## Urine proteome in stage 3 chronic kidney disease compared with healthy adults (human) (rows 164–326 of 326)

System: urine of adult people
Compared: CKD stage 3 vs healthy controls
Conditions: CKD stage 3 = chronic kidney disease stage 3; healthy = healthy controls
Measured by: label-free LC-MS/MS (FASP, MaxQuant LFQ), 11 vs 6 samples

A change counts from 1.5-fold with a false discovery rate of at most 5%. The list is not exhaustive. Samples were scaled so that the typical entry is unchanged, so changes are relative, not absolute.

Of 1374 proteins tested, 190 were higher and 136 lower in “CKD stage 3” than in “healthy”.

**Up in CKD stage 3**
gene	accession	protein name	factor
PROS1	P07225	Vitamin K-dependent protein S	6.2x
KLKB1	P03952	Plasma kallikrein	6x
APOC2	P02655	Apolipoprotein C-II	5.9x
IGHV3-23	P01764	Immunoglobulin heavy variable 3-23	5.9x
CXADR	P78310	Coxsackievirus and adenovirus receptor	5.8x
SERPINA3	P01011	Alpha-1-antichymotrypsin	5.8x
IGHG4	P01861	Immunoglobulin heavy constant gamma 4	5.7x
ALDH1A3/ALDH1A2	P47895	Retinaldehyde dehydrogenase 3	5.7x
IGLV3-12	A0A075B6K2	Immunoglobulin lambda variable 3-12	5.7x
MLEC	Q14165	Malectin	5.5x
IGHA2	P01877	Immunoglobulin heavy constant alpha 2	5.5x
PARK7	Q99497	Parkinson disease protein 7	5.5x
IGFBP5	P24593	Insulin-like growth factor-binding protein 5	5.5x
HYOU1	Q9Y4L1	Hypoxia up-regulated protein 1	5.5x
ORM2	P19652	Alpha-1-acid glycoprotein 2	5.4x
IGHG2	P01859	Immunoglobulin heavy constant gamma 2	5.4x
GP1BA	P07359	Platelet glycoprotein Ib alpha chain	5.4x
ISM2	Q6H9L7	Isthmin-2	5.4x
IGHV4-39	P01824	Immunoglobulin heavy variable 4-39	5.4x
IGLV6-57	P01721	Immunoglobulin lambda variable 6-57	5.3x
IGLV2-18	A0A075B6J9	Immunoglobulin lambda variable 2-18	5.3x
MMP7	P09237	Matrilysin	5.3x
SCGB1A1	P11684	Uteroglobin	5.2x
PLXNA1	Q9UIW2	Plexin-A1	5.2x
S100P	P25815	Protein S100-P	5.1x
AHSP	Q9NZD4	Alpha-hemoglobin-stabilizing protein	5.1x
FETUB	Q9UGM5	Fetuin-B	5.1x
IGHG1	P01857	Immunoglobulin heavy constant gamma 1	5x
TTR	P02766	Transthyretin	4.9x
TIMP1	P01033	Metalloproteinase inhibitor 1	4.9x
NTRK2	Q16620	BDNF/NT-3 growth factors receptor	4.8x
FABP1	P07148	Fatty acid-binding protein, liver	4.8x
NAMPT	P43490	Nicotinamide phosphoribosyltransferase	4.8x
KRT8	P05787	Keratin, type II cytoskeletal 8	4.7x
PSME2	Q9UL46	Proteasome activator complex subunit 2	4.7x
SIRPB2	Q5JXA9	Signal-regulatory protein beta-2	4.7x
IGHV3-33	P01772	Immunoglobulin heavy variable 3-33	4.6x
IGKV2D-28	P01615	Immunoglobulin kappa variable 2D-28	4.6x
CRP	P02741	C-reactive protein	4.6x
IGLV3-25	P01717	Immunoglobulin lambda variable 3-25	4.5x
CFHR2	P36980	Complement factor H-related protein 2	4.4x
IGLV3-21	P80748	Immunoglobulin lambda variable 3-21	4.3x
IGHV3-48	P01763	Immunoglobulin heavy variable 3-48	4.3x
IGHV3-72	A0A0B4J1Y9	Immunoglobulin heavy variable 3-72	4.3x
LTA4H	P09960	Leukotriene A-4 hydrolase	4.3x
IGHV4OR15-8	A0A087WW49	Putative V-set and immunoglobulin domain-containing-like protein IGHV4OR15-8	4.2x
FTL	P02792	Ferritin light chain	4.2x
IGLL1	P15814	Immunoglobulin lambda-like polypeptide 1	4.2x
TKT	P29401	Transketolase	4.1x
JSRP1	Q96MG2	Junctional sarcoplasmic reticulum protein 1	4.1x
IGKV3-11	A0A087WZW8		4.1x
PACSIN3	Q9UKS6	Protein kinase C and casein kinase substrate in neurons protein 3	4.1x
SPON2	Q9BUD6	Spondin-2	4.1x
RAB7A	P51149	Ras-related protein Rab-7a	3.9x
SELP	P16109	P-selectin	3.9x
AGT	P01019	Angiotensinogen	3.9x
HTRA1	Q92743	Serine protease HTRA1	3.9x
SCARF2	Q96GP6	Scavenger receptor class F member 2	3.7x
LRG1	P02750	Leucine-rich alpha-2-glycoprotein	3.7x
PFN1	P07737	Profilin-1	3.6x
FGFBP2	Q9BYJ0	Fibroblast growth factor-binding protein 2	3.6x
ASL	P04424	Argininosuccinate lyase	3.5x
A0A087WSY8	A0A087WSY8		3.5x
A00001	A00001		3.5x
IGHM	P01871	Immunoglobulin heavy constant mu	3.4x
SMPDL3B	Q92485	Acid sphingomyelinase-like phosphodiesterase 3b	3.4x
PLG	P00747	Plasminogen	3.4x
GSN	P06396	Gelsolin	3.3x
IGKV2D-29	A0A075B6S2	Immunoglobulin kappa variable 2D-29	3.3x
PRH1	P02810	Salivary acidic proline-rich phosphoprotein 1/2	3.3x
MPZL1	O95297	Myelin protein zero-like protein 1	3.2x
WDR1	O75083	WD repeat-containing protein 1	3.2x
BASP1	P80723	Brain acid soluble protein 1	3.2x
SERPINF1	P36955	Pigment epithelium-derived factor	3.2x
PRIM2	P49643	DNA primase large subunit	3.2x
IGLV1-40	P01703	Immunoglobulin lambda variable 1-40	3.1x
PI16	Q6UXB8	Peptidase inhibitor 16	3.1x
NCAM2	O15394	Neural cell adhesion molecule 2	3.1x
LY75/CD302	O60449	Lymphocyte antigen 75	3x
PTGDS	P41222	Prostaglandin-H2 D-isomerase	3x
PTX3	P26022	Pentraxin-related protein PTX3	2.9x
C4A	P0C0L4	Complement C4-A	2.9x
TNFRSF1A	P19438	Tumor necrosis factor receptor superfamily member 1A	2.9x
IGKV3-20	P01619	Immunoglobulin kappa variable 3-20	2.8x
IGKV1-39	P01597	Immunoglobulin kappa variable 1-39	2.8x
APOH	P02749	Beta-2-glycoprotein 1	2.8x
IGKV1-33	P01594	Immunoglobulin kappa variable 1-33	2.7x
IGKV4-1	P06312	Immunoglobulin kappa variable 4-1	2.7x
LSAMP	Q13449	Limbic system-associated membrane protein	2.6x
DDB1	Q16531	DNA damage-binding protein 1	2.6x
ST3GAL6	Q9Y274	Type 2 lactosamine alpha-2,3-sialyltransferase	2.6x
IGHV3-7	P01780	Immunoglobulin heavy variable 3-7	2.5x
MEPE	Q9NQ76	Matrix extracellular phosphoglycoprotein	2.5x
COL7A1	Q02388	Collagen alpha-1(VII) chain	2.4x
PRDX3	P30048	Thioredoxin-dependent peroxide reductase, mitochondrial	2.4x
SOD1	P00441	Superoxide dismutase [Cu-Zn]	2.4x
ENDOD1	O94919	Endonuclease domain-containing 1 protein	2.4x
MDH1	P40925	Malate dehydrogenase, cytoplasmic	2.3x
DPP4	P27487	Dipeptidyl peptidase 4	2.3x
IGFBP2	P18065	Insulin-like growth factor-binding protein 2	2.2x
SPARCL1	Q14515	SPARC-like protein 1	2.1x
F2	P00734	Prothrombin	2.1x
TPP1	O14773	Tripeptidyl-peptidase 1	1.9x
CALR	P27797	Calreticulin	1.7x

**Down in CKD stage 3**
gene	protein id	name	factor
OSCAR	A0A087WV17	Osteoclast associated Ig-like receptor	3.8x
CD300A	Q9UGN4	CMRF35-like molecule 8	3.8x
LILRA5	A6NI73	Leukocyte immunoglobulin-like receptor subfamily A member 5	3.7x
LTBP2	Q14767	Latent-transforming growth factor beta-binding protein 2	3.6x
ROBO4	Q8WZ75	Roundabout homolog 4	3.6x
CD200	P41217	OX-2 membrane glycoprotein	3.6x
GINM1	Q9NU53	Glycoprotein integral membrane protein 1	3.5x
EPHB2	P29323	Ephrin type-B receptor 2	3.5x
AXL	P30530	Tyrosine-protein kinase receptor UFO	3.5x
AMY2B	P19961	Alpha-amylase 2B	3.5x
LAMC1	P11047	Laminin subunit gamma-1	3.5x
MASP2	O00187	Mannan-binding lectin serine protease 2	3.5x
CPE	P16870	Carboxypeptidase E	3.5x
GSTA2	P09210	Glutathione S-transferase A2	3.5x
TSG101	Q99816	Tumor susceptibility gene 101 protein	3.4x
PODXL	O00592	Podocalyxin	3.4x
NTM	Q9P121	Neurotrimin	3.4x
QPCT	Q16769	Glutaminyl-peptide cyclotransferase	3.4x
EMILIN1	Q9Y6C2	EMILIN-1	3.3x
CD320	Q9NPF0	CD320 antigen	3.3x
IGFLR1	Q9H665	IGF-like family receptor 1	3.3x
SPINT1	O43278	Kunitz-type protease inhibitor 1	3.3x
DDR2	Q16832	Discoidin domain-containing receptor 2	3.3x
MRC2	Q9UBG0	C-type mannose receptor 2	3.2x
SECTM1	Q8WVN6	Secreted and transmembrane protein 1	3.2x
CD248	Q9HCU0	Endosialin	3.2x
ACP2	P11117	Lysosomal acid phosphatase	3.2x
LAMP2	P13473	Lysosome-associated membrane glycoprotein 2	3.1x
NUTF2	P61970	Nuclear transport factor 2	3.1x
MUC1	P15941	Mucin-1	3.1x
RNASE1	G3V357	pancreatic ribonuclease	3.1x
BTN2A1	Q7KYR7	Butyrophilin subfamily 2 member A1	3x
AMY2A	P04746	Pancreatic alpha-amylase	3x
CNTFR	P26992	Ciliary neurotrophic factor receptor subunit alpha	3x
PTPRJ	Q12913	Receptor-type tyrosine-protein phosphatase eta	3x
PCDH1	Q08174	Protocadherin-1	2.9x
CSPG4	Q6UVK1	Chondroitin sulfate proteoglycan 4	2.9x
EIF6	P56537	Eukaryotic translation initiation factor 6	2.8x
TGFBR1	P36897	TGF-beta receptor type-1	2.8x
LAIR1	Q6GTX8	Leukocyte-associated immunoglobulin-like receptor 1	2.8x
LRP1	Q07954	Prolow-density lipoprotein receptor-related protein 1	2.8x
LRP10	Q7Z4F1	Low-density lipoprotein receptor-related protein 10	2.8x
GAA	P10253	Lysosomal alpha-glucosidase	2.8x
COL6A1	P12109	Collagen alpha-1(VI) chain	2.7x
MMRN2	Q9H8L6	Multimerin-2	2.7x
IL18BP	O95998	Interleukin-18-binding protein	2.7x
ICOSLG	O75144	ICOS ligand	2.6x
GGT1/GGT3P/GGT2P	P19440	Glutathione hydrolase 1 proenzyme	2.6x
CLEC3B	P05452	Tetranectin	2.4x
THBS1	P07996	Thrombospondin-1	2.4x
XYLT1	Q86Y38	Xylosyltransferase 1	2.4x
PROCR	Q9UNN8	Endothelial protein C receptor	2.3x
MCAM	P43121	Cell surface glycoprotein MUC18	2.2x
NGFR	P08138	Tumor necrosis factor receptor superfamily member 16	2.2x
ENG	P17813	Endoglin	2.2x
SPPL2A	Q8TCT8	Signal peptide peptidase-like 2A	2.1x
SERPINI1	Q99574	Neuroserpin	2x
CD58	P19256	Lymphocyte function-associated antigen 3	1.9x
ATP6AP1	Q15904	V-type proton ATPase subunit S1	1.8x